Deoxyhypusine synthase (DHPS), Homo sapiens (entries 1 to 269 of 538)

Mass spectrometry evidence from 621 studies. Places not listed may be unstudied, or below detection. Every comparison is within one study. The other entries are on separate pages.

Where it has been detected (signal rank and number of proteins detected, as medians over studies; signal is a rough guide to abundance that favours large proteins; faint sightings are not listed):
  1321N1 cells — rank 950 of 11000 (1 study)
  lymphoma cell lines — rank 990 of 9100 (1 study)
  C-28/I2 cells — rank 820 of 3800 (1 study)
  SNU-423 cells — rank 1100 of 6600 (1 study)
  OVSAHO cells — rank 1000 of 5000 (1 study)
  OECM-1 cells — rank 1300 of 6700 (1 study)
  pancreatic stellate cells — rank 1100 of 4200 (1 study)
  Jurkat cells — rank 1300 of 5600 (19 studies, middle half 1100 to 1600)
  A2780 cells — rank 1400 of 6100 (4 studies, 750 to 2100)
  colorectal cancer organoids — rank 1400 of 6400 (1 study)
  OPM-2 cells — rank 1600 of 8100 (1 study)
  melanoma cells — rank 1600 of 7400 (1 study)
  PNT1A cells — rank 1400 of 5300 (1 study)
  MOLT-4 cells — rank 1500 of 5600 (2 studies, 1500 to 1600)
  Hep3B2.1-7 cells — rank 1700 of 6600 (1 study)
  KARPAS-45 cells — rank 1200 of 3400 (1 study)
  osteosarcoma cells — rank 1800 of 7100 (1 study)
  KCNR cells — rank 2000 of 8700 (1 study)
  MDA-MB-231-LM2 cells — rank 1600 of 5600 (1 study)
  mammary xenograft tumor (Homo sapiens with Mus musculus) — rank 1900 of 8100 (1 study)
  SK-MEL-28 cells — rank 2300 of 11000 (1 study)
  MDA-MB-436 cells — rank 890 of 1600 (1 study)
  LM2 cells — rank 1900 of 7400 (1 study)
  RPE-1 cells — rank 1500 of 4600 (1 study)
  NCI-H660 cells — rank 2200 of 9500 (1 study)
  MAST109 cells — rank 2100 of 8700 (1 study)
  SK-N-BE(2) cells — rank 1800 of 6600 (2 studies, 1500 to 2200)
  THP-1 macrophages (Homo sapiens with Vaccinia virus) — rank 1900 of 7200 (1 study)
  SW1990 cells — rank 1900 of 7000 (1 study)
  ES-2 cells — rank 1600 of 4800 (1 study)
  SUP-T1 cells — rank 1200 of 2700 (2 studies, 1000 to 1400)
  H4 neuroglioma cells — rank 1400 of 3500 (1 study)
  Panc-1 cells — rank 1900 of 6600 (5 studies, 1800 to 3800)
  prostate cancer cells — rank 2300 of 9600 (1 study)
  OCI-AML3 cells — rank 1500 of 4300 (3 studies, 1500 to 3000)
  SNU-C5 cells (Homo sapiens with Escherichia coli) — rank 2200 of 9100 (1 study)
  786-O cells — rank 960 of 1600 (1 study)
  SH-SY5Y cells — rank 2000 of 7100 (15 studies, middle half 1900 to 2700)
  T cells — rank 1400 of 3600 (2 studies, 920 to 2000)
  Caki-1 cells — rank 1100 of 2200 (1 study)
  P12-ICHIKAWA cells — rank 1400 of 3300 (1 study)
  SNU-C5 cells — rank 2200 of 8000 (1 study)
  NCI-H2030 cells — rank 1800 of 5600 (2 studies, 1600 to 2100)
  MFM223 and MDA-MB-231 cells — rank 2100 of 6900 (1 study)
  CD8+ CAR-T cells — rank 2000 of 6400 (1 study)
  pancreatic cancer cells — rank 2100 of 7000 (2 studies)
  22Rv1 cells — rank 1900 of 6000 (5 studies, 1600 to 3100)
  ovarian clear cell carcinoma cells — rank 2000 of 6100 (1 study)
  Mast97 cells — rank 2400 of 8700 (1 study)
  NT2-D1 cells — rank 1800 of 4800 (1 study)
  SK-MEL-2 cells — rank 2100 of 6600 (1 study)
  HMC3 cells — rank 2300 of 8200 (1 study)
  T-ALL cells — rank 2200 of 7500 (1 study)
  Caco-2 cells — rank 2100 of 6800 (3 studies, 2100 to 5000)
  CCRF-CEM cells — rank 1600 of 3600 (1 study)
  SW480 cells — rank 2200 of 7400 (6 studies, 1900 to 3800)
  Huh-7 Lunet cells — rank 1400 of 2700 (1 study)
  MD55A3 cells — rank 2300 of 7700 (1 study)
  MM.1S cells — rank 2000 of 5900 (7 studies, 430 to 3400)
  LPS141 cells — rank 2200 of 6600 (1 study)
  MOLM-13 cells — rank 2100 of 5800 (3 studies, 900 to 2900)
  OCI-Ly1 cells — rank 2400 of 7900 (1 study)
  PC-3 cells — rank 2200 of 6400 (9 studies, middle half 2000 to 2400)
  NALM-6 cells — rank 2400 of 8100 (1 study)
  JeKo-1 cells — rank 2000 of 5500 (1 study)
  imBMEP-A cells — rank 1600 of 3500 (1 study)
  NCI-H1975 cells — rank 2000 of 5500 (2 studies, 1900 to 2100)
  SK-MEL-147 cells — rank 2400 of 8000 (1 study)
  AML cells — rank 2100 of 6200 (2 studies, 1300 to 2900)
  diffuse intrinsic pontine glioma cells — rank 1700 of 3800 (1 study)
  HEK293 Flp-In cells — rank 2500 of 8400 (1 study)
  lymphoblastoid cells — rank 1400 of 2700 (1 study)
  LP-1 cells — rank 2500 of 8100 (1 study)
  PL-21 cells — rank 2100 of 5700 (1 study)
  SK-N-BE(2) cells (Homo sapiens with Human alphaherpesvirus 3) — rank 2100 of 5600 (1 study)
  A549 cells (Homo sapiens with Simian adenovirus Y25 with Severe acute respiratory syndrome coronavirus 2) — rank 2200 of 6400 (1 study)
  HCT-15 cells — rank 2100 of 5900 (2 studies, 1400 to 2800)
  GSC456 glioblastoma stem cells — rank 2300 of 7000 (1 study)
  DU145 cells — rank 2200 of 6200 (2 studies)
  MelJuSo cells — rank 2000 of 5000 (2 studies)
  QH cells — rank 1700 of 3500 (1 study)
  PEER cells — rank 1600 of 3400 (1 study)
  HCT116 cells — rank 2100 of 5800 (27 studies, middle half 1900 to 2500)
  A375 cells — rank 2200 of 5900 (14 studies, middle half 1400 to 2400)
  OCI-AML5 cells — rank 2200 of 5900 (1 study)
  MV4-11 cells — rank 2300 of 6300 (6 studies, 1200 to 2800)
  SK-BR-3 cells — rank 2200 of 5600 (1 study)
  OCI-AML2 cells — rank 2100 of 5200 (2 studies, 1300 to 2900)
  H1792 cells — rank 1600 of 2900 (1 study)
  LS1034 cells — rank 2600 of 7900 (1 study)
  MCF-7 cells — rank 2300 of 6400 (21 studies, middle half 1600 to 3100)
  SQ20B cells — rank 1700 of 3200 (1 study)
  NLF cells — rank 1800 of 3600 (1 study)
  luminal progenitor cells — rank 2300 of 5800 (1 study)
  K562 cells — rank 2300 of 6200 (20 studies, middle half 2000 to 2600)
  MO3.13 cells — rank 1700 of 3200 (1 study)
  BxPC-3 cells — rank 1700 of 3400 (2 studies)
  QBI-293 cells — rank 2500 of 7000 (1 study)
  MCF7-TR cells — rank 1700 of 3100 (1 study)
  A375R cells — rank 2200 of 5600 (1 study)
  iPS cells — rank 2500 of 7100 (2 studies, 2300 to 2800)
  SUM159PT cells — rank 2300 of 5600 (5 studies, 2100 to 3300)
  Flp-In 293 cells — rank 2600 of 7700 (1 study)
  patient-derived glioblastoma cells — rank 1900 of 4100 (1 study)
  KM12SM cells — rank 2500 of 6700 (1 study)
  LNCaP AI cells — rank 2500 of 6700 (1 study)
  CD8+ T cells — rank 1600 of 2900 (1 study)
  LUHMES cells — rank 2100 of 4700 (2 studies)
  Ewing sarcoma xenograft tumors (Homo sapiens with Mus musculus) — rank 2300 of 5600 (1 study)
  T2 cells — rank 2100 of 4700 (1 study)
  DLD-1 cells — rank 2500 of 6600 (5 studies, 1600 to 3500)
  THP-1 cells — rank 2400 of 6100 (10 studies, middle half 2200 to 2800)
  T24 cells — rank 2400 of 6100 (2 studies, 1600 to 3200)
  ALL-SIL cells — rank 1800 of 3300 (1 study)
  LNCaP cells — rank 2400 of 6100 (6 studies, 1500 to 3500)
  cultured cancer cells — rank 2900 of 8300 (1 study)
  pancreatic cancer cell lines — rank 1900 of 3500 (1 study)
  induced pluripotent stem cells — rank 2800 of 7800 (13 studies, middle half 2600 to 3500)
  MDA-MB-468 cells — rank 2400 of 5600 (5 studies, 1700 to 3800)
  RD cells — rank 2800 of 7700 (2 studies, 2300 to 3300)
  iPSC-derived neuronal cells — rank 2800 of 7600 (1 study)
  giant cell tumor of bone cells — rank 2700 of 7000 (1 study)
  SCC61 cells — rank 1800 of 3300 (1 study)
  hematopoietic stem cells — rank 1900 of 3500 (1 study)
  MDA-MB-231 cells — rank 2300 of 4900 (27 studies, middle half 1800 to 2700)
  SNU-387 cells — rank 2600 of 6300 (2 studies, 1200 to 3900)
  iPSC-derived cardiomyocyte differentiation culture — rank 2100 of 4400 (1 study)
  UT-7 cells — rank 2500 of 5900 (1 study)
  SU-DIPGXIII cells — rank 1700 of 2600 (1 study)
  U937 cells — rank 2400 of 5400 (6 studies, 2000 to 3100)
  SeAx cells — rank 1900 of 3500 (1 study)
  HT-1080 cells — rank 2300 of 5000 (5 studies, 2000 to 3900)
  OVCAR-8 cells — rank 2600 of 6300 (2 studies, 2000 to 3200)
  cultured breast cell line — rank 2700 of 6900 (1 study)
  WaGa cells (Homo sapiens with Merkel cell polyomavirus) — rank 2100 of 4200 (1 study)
  neuroblastoma cells — rank 2100 of 3800 (1 study)
  KM12L4a cells — rank 2500 of 5600 (1 study)
  2-cell embryo — rank 2600 of 6100 (1 study)
  EA.hy926 cells — rank 3000 of 7900 (2 studies, 2900 to 3000)
  JSQ-3 cells — rank 1900 of 3300 (1 study)
  SET-2 cells — rank 2600 of 5900 (1 study)
  primary hepatocytes — rank 2500 of 5400 (2 studies, 1500 to 3500)
  bone marrow mesenchymal stem cells — rank 2800 of 7100 (1 study)
  CaOV3 cells — rank 2400 of 5000 (1 study)
  TEX cells — rank 2800 of 6800 (1 study)
  colon cancer cells — rank 2700 of 6100 (1 study)
  U2OS cells — rank 2800 of 6700 (11 studies, middle half 2500 to 3200)
  NB1 cells — rank 3100 of 8300 (2 studies, 3000 to 3200)
  PC-3 and PC-3M cells — rank 1700 of 2600 (1 study)
  U1 cells (Homo sapiens with Human immunodeficiency virus 1) — rank 2800 of 6400 (1 study)
  HEK293T cells (Homo sapiens with Severe acute respiratory syndrome coronavirus 2) — rank 2500 of 5200 (1 study)
  HEK293 cells — rank 2800 of 6800 (37 studies, middle half 2200 to 3800)
  stem cell-derived cerebral organoids — rank 2600 of 5600 (1 study)
  OV81.2 cells — rank 2900 of 7200 (1 study)
  PeTa cells — rank 2100 of 3700 (1 study)
  SW620 cells — rank 2900 of 6800 (3 studies, 2200 to 3600)
  RKO cells — rank 2800 of 6500 (6 studies, 330 to 4700)
  intestinal organoid monolayers — rank 2800 of 6300 (1 study)
  cancer cell lines — rank 2900 of 6900 (2 studies, 2200 to 3700)
  BT-474 cells — rank 2700 of 5800 (4 studies, 2200 to 3600)
  GP2d cells — rank 2800 of 6200 (1 study)
  HL-60 cells — rank 2700 of 5800 (2 studies, 1900 to 3400)
  cancer-associated fibroblasts — rank 2800 of 6400 (1 study)
  NCH82 cells — rank 1800 of 2600 (1 study)
  cerebral organoids — rank 3000 of 7200 (4 studies, 2400 to 3300)
  NBL-S cells — rank 2200 of 3900 (1 study)
  Mono-Mac-6 cells — rank 2800 of 6000 (1 study)
  Panc 10.05 cells — rank 2600 of 5500 (1 study)
  MKL-1 cells (Homo sapiens with Merkel cell polyomavirus) — rank 2200 of 3900 (1 study)
  NCI-H23 cells — rank 2600 of 5400 (2 studies, 1500 to 3800)
  intestinal organoid monolayers (Homo sapiens with microbial community) — rank 2800 of 6300 (1 study)
  VL-17A cells — rank 2800 of 6100 (1 study)
  A673 cells — rank 2800 of 5900 (2 studies, 2000 to 3500)
  DKFZ-BT40 cells — rank 2700 of 5600 (1 study)
  A549 cells — rank 3100 of 7400 (15 studies, middle half 2600 to 3800)
  embryonic stem cells — rank 3200 of 8100 (4 studies, 3000 to 3500)
  NCI-H929 cells — rank 3300 of 8500 (1 study)
  cholangiocytes — rank 3100 of 7500 (1 study)
  H9 embryonic stem cells — rank 2400 of 4600 (1 study)
  HAP1 cells — rank 3000 of 7100 (11 studies, middle half 2400 to 3600)
  iPSC-derived cardiomyocytes — rank 3800 of 11000 (1 study)
  N/TERT keratinocytes — rank 2500 of 4700 (1 study)
  JHOC-5 cells — rank 3000 of 6900 (2 studies, 2600 to 3500)
  HEK293T cells — rank 2800 of 5700 (29 studies, middle half 2400 to 3100)
  adipocytes — rank 2000 of 3000 (1 study)
  Ramos cells — rank 3000 of 6600 (3 studies, 1700 to 3400)
  GAMG cells — rank 3100 of 7000 (2 studies, 3000 to 3200)
  cortical organoids — rank 2600 of 4900 (1 study)
  epithelial cells — rank 2000 of 2900 (1 study)
  THP-1 cells (Homo sapiens with Semliki Forest virus) — rank 2600 of 4900 (1 study)
  IGROV1 cells — rank 2700 of 5200 (1 study)
  keratinocytes — rank 2400 of 4200 (1 study)
  SCaBER cells — rank 2700 of 5400 (1 study)
  HEK293A cells — rank 2500 of 4400 (1 study)
  brain endothelial cells — rank 3400 of 8500 (1 study)
  fibroblasts (Homo sapiens with Murine respirovirus) — rank 3200 of 7300 (1 study)
  T47D cells — rank 2600 of 4800 (3 studies, 2500 to 2600)
  fibroblasts — rank 3200 of 7300 (1 study)
  MCF10A cells — rank 3200 of 7300 (4 studies, 2000 to 3500)
  EGI-1 cells — rank 2900 of 5800 (1 study)
  A431 cells — rank 3400 of 7900 (3 studies, 2400 to 3500)
  NCI-H1650 cells — rank 2200 of 3300 (1 study)
  glioblastoma cells — rank 3500 of 8700 (2 studies, 2100 to 5000)
  SKM-1 cells — rank 2900 of 6000 (1 study)
  patient-derived tumoroids — rank 3100 of 6600 (1 study)
  glioma stem cells — rank 3500 of 8500 (2 studies, 2100 to 4900)
  osteoblasts — rank 3200 of 7100 (1 study)
  HaCaT cells — rank 3500 of 8400 (3 studies, 3100 to 3900)
  Huh1 cells — rank 2900 of 5900 (2 studies, 2500 to 3400)
  EOL-1 cells — rank 2900 of 5900 (1 study)
  placenta barrier model — rank 3200 of 7000 (1 study)
  MNT-1 cells — rank 2900 of 5800 (2 studies, 2100 to 3800)
  organotypic epidermis — rank 3100 of 6700 (1 study)
  HEL92.1.7 cells — rank 2900 of 5800 (1 study)
  H1299 cells — rank 3300 of 7300 (3 studies, 1100 to 3900)
  hTERT RPE-1 cells — rank 3300 of 7100 (3 studies, 2700 to 3900)
  SKOV3-IP1 cells — rank 3100 of 6300 (1 study)
  NCI-H292 cells — rank 3000 of 6000 (1 study)
  SIG-M5 cells — rank 3000 of 5800 (1 study)
  T-REx-293 cells — rank 3300 of 7100 (2 studies, 2100 to 4500)
  KM12C cells — rank 3200 of 6800 (1 study)
  Ewing sarcoma cells — rank 3300 of 7300 (1 study)
  SK-N-BE(2)-C cells — rank 2700 of 4700 (1 study)
  MM6 cells — rank 3000 of 5900 (1 study)
  ML-2 cells — rank 3000 of 5800 (1 study)
  RS4;11 cells — rank 3000 of 5800 (1 study)
  skin organoid epidermis — rank 3300 of 7100 (1 study)
  head and neck squamous cell carcinoma tumor — rank 3800 of 9200 (1 study)
  HaCaT cells (Homo sapiens with Human alphaherpesvirus 1) — rank 3000 of 5800 (1 study)
  MOLT-16 cells — rank 2300 of 3400 (1 study)
  DAOY cells — rank 3100 of 5900 (2 studies, 2000 to 4200)
  monocyte-derived macrophages — rank 3000 of 5800 (2 studies, 2300 to 3800)
  HFFF-TERT fibroblasts (Homo sapiens with Vaccinia virus) — rank 3300 of 6900 (2 studies, 3100 to 3600)
  iPSC-derived midbrain progenitor cells — rank 3300 of 6700 (1 study)
  aortic endothelial cells — rank 3700 of 8600 (1 study)
  HBEC3-KT cells — rank 2700 of 4600 (1 study)
  Merkel cell carcinoma xenograft tumor (Homo sapiens with Mus musculus) — rank 4200 of 11000 (1 study)
  NB4 cells — rank 3100 of 6000 (1 study)
  BJ-5ta cells — rank 3300 of 6400 (1 study)
  HCC1937 cells — rank 2600 of 4100 (1 study)
  neurons — rank 3100 of 5800 (1 study)
  RC-K8 cells — rank 3700 of 7800 (1 study)
  ME-1 cells — rank 3200 of 5800 (1 study)
  double-positive cells — rank 3200 of 5800 (1 study)
  VCaP cells — rank 3300 of 6300 (2 studies, 2800 to 3800)
  AMO-1 cells — rank 3000 of 5300 (1 study)
  SU.86.86 cells — rank 3700 of 7900 (1 study)
  Huh7 cells — rank 3600 of 7500 (8 studies, middle half 2800 to 4300)
  MEL202 R625G-DEG cells — rank 3700 of 7900 (1 study)
  SK-OV-3 cells — rank 2900 of 4900 (1 study)
  A549 cells (Homo sapiens with Severe acute respiratory syndrome coronavirus 2) — rank 2800 of 4500 (3 studies, 2000 to 4200)
  BT40 cells — rank 2900 of 4600 (1 study)
  A549-ACE2 cells (Homo sapiens with Severe acute respiratory syndrome coronavirus 2) — rank 3000 of 5200 (1 study)
  Hs 578T cells — rank 3200 of 5600 (2 studies, 2600 to 3800)
  JJN-3 cells — rank 3900 of 8400 (1 study)
  neural stem cells — rank 3900 of 8400 (2 studies, 3900 to 4000)
  mesenchymal stem cells — rank 3600 of 7200 (2 studies, 2600 to 4700)
  HFFF-TERT fibroblasts — rank 3600 of 6900 (2 studies, 3300 to 3900)
  COR-L24 cells — rank 3900 of 8500 (1 study)
  ChiPS4 cells — rank 2700 of 3900 (1 study)
  DKFZ-BT66 cells — rank 3200 of 5700 (1 study)
  urothelial cells (Homo sapiens with BK polyomavirus) — rank 3700 of 7500 (1 study)
  SK-MEL-239 cells — rank 3000 of 4700 (1 study)
  AC16 cells — rank 3500 of 6500 (2 studies, 3300 to 3600)
  neural progenitor cells — rank 3500 of 6500 (4 studies, 680 to 4300)
  NCI-H1568 cells — rank 3700 of 7200 (1 study)
  dermal microvascular endothelial cells — rank 3500 of 6700 (2 studies, 3300 to 3800)
  induced neurons — rank 3800 of 7800 (2 studies, 2900 to 4800)
  telencephalic organoids — rank 3300 of 5900 (1 study)